# Serine/threonine-protein kinase Sgk1 (SGK1) in Homo sapiens

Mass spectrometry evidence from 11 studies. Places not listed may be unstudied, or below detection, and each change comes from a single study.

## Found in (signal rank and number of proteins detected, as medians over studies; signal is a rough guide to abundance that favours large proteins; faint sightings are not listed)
SK-MEL-28 cells | no. 3300 of 11000 (1 study)
HT-1080 cells | no. 2500 of 4200 (1 study)
cholangiocytes | no. 4800 of 7500 (1 study)
MD55A3 cells | no. 4900 of 7700 (1 study)
WM239A cells | no. 5000 of 7200 (1 study)

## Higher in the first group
human IMR90 lung fibroblasts | 8 uM Bortezomib (4 h) vs untreated, proliferative cells | 5.6-fold (n=4)
human IMR90 lung fibroblasts | 8 uM Bortezomib (4 h) vs untreated, senescent cells | 4.9-fold (n=4)
early-stage non-small cell lung cancer tumours | squamous cell carcinoma vs adenocarcinoma | 1.5-fold (n=32)
human MIA PaCa-2 pancreatic cancer cells | hydroxychloroquine vs water control | quantified only in HCQ (n=3)

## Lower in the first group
human NCI-H1944 lung adenocarcinoma cells | IFN-γ (24 h) vs no IFN-γ, both with PTP4A1 siRNA | 1.4-fold (n=3)
PMA-differentiated human THP-1 macrophages | MVA infection (12 h) vs mock-infected (12 h) | 5.9-fold (n=2)
PMA-differentiated human THP-1 macrophages | MVA infection with cytosine arabinoside (12 h) vs mock-infected (12 h) | 5.3-fold (n=2)
PMA-differentiated human THP-1 macrophages | heat-inactivated MVA (12 h) vs mock-infected (12 h) | 2.2-fold (n=2)

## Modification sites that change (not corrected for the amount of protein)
K152 GlyGly(K) remnant of ubiquitin and ISG15 conjugation (O00141): lipid droplets isolated from oleic acid-treated, Mycobacterium tuberculosis-infected human THP-1 macrophages | ISG15 knockdown vs control | 2-fold lower (n=3)